# Caenorhabditis elegans Probable calcium-binding mitochondrial carrier K02F3.2 (K02F3.2) [Q21153]

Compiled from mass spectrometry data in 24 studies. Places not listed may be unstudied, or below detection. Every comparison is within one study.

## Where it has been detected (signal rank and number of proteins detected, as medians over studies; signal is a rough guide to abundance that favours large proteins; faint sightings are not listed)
  dauer larva | rank 660 of 3100 (1 study)
  whole animal | rank 910 of 5000 (3 studies, 740 to 2100)
  whole body | rank 1100 of 5200 (6 studies, 620 to 1500)
  L4 larva | rank 950 of 3800 (2 studies, 670 to 1200)
  young adult | rank 1200 of 5200 (2 studies, 700 to 1700)
  intestine | rank 780 of 2100 (1 study)
  gravid adult | rank 1000 of 3400 (1 study)
  whole organism | rank 1200 of 4100 (6 studies, 510 to 1700)
  adult worm | rank 1000 of 2100 (1 study)
  larva | rank 1600 of 3300 (1 study)

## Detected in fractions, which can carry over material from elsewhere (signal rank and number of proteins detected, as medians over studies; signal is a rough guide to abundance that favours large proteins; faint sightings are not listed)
  whole animal, polysomes | rank 370 of 2900 (1 study)
  whole animal, insoluble fraction | rank 590 of 3900 (1 study)
  L4 larva, mitochondria | rank 1100 of 5900 (1 study)
  whole-animal lysate, insoluble fraction | rank 790 of 2700 (1 study)

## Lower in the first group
  whole daf-2(e1370) mutant Caenorhabditis elegans larvae; L3 larvae (exiting dauer) vs dauer larvae: 25× (n=3)
  soluble fraction of lysate from non-synchronized hsp-17 deletion Caenorhabditis elegans heated at 37 °C; added Hsp17 vs no added chaperone: 1.6× (n=4)
  soluble fraction of lysate from non-synchronized hsp-17 deletion Caenorhabditis elegans heated at 37 °C; added Sip1 vs no added chaperone: 1.8× (n=4)
  whole adult C. elegans worms; day 5 vs day 1 of adulthood, wild type: 2.1× (n=4)
  whole adult C. elegans worms; day 15 vs day 1 of adulthood, wild type: 1.5× (n=4)
  whole adult C. elegans worms; daf-2(e1370) vs wild type, both at day 15 of adulthood: 2.5× (n=4)

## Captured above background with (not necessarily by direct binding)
  immunoprecipitates from wild-type Caenorhabditis elegans at day 5 of adulthood; anti-Lys48-linked polyubiquitin IP vs anti-FLAG control IP: quantified only in K48 polyUb IP (n=3)
  antiserum co-immunoprecipitations from lysate of mixed-stage Caenorhabditis elegans worms; Sip1 pull-down vs pre-immune serum control, at 20 °C: 4.2× (n=3)
  antiserum co-immunoprecipitations from lysate of mixed-stage Caenorhabditis elegans worms; Hsp16.2 pull-down vs pre-immune serum control, at 20 °C: 4.2× (n=3)

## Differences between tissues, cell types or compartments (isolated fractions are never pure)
  Caenorhabditis elegans; gonad vs intestine, single-worm tissue: 23× lower (n=6)